**Bacillus subtilis Uncharacterized protein YceB (yceB)**

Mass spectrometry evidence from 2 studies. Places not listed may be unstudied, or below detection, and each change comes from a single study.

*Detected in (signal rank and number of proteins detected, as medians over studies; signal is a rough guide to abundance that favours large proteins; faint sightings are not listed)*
* pellicle biofilm  #1700 of 2500 (1 study)

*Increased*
* Bacillus subtilis PY79 wild-type cells; 3% ethanol (60 min) vs untreated: 2.6× (n=3)
* Bacillus subtilis PY79 cells with clean deletion of rsbRA-rsbS and all other stressosome components; 3% ethanol (60 min) vs untreated, in stressosome deletion strain: 2.7× (n=3)
* Bacillus subtilis PY79 cells with stop codons in rsbRA and rsbS and deletion of other stressosome components; 3% ethanol (60 min) vs untreated, in rsbRA/rsbS stop-codon strain: quantified only in Stop ethanol (n=3)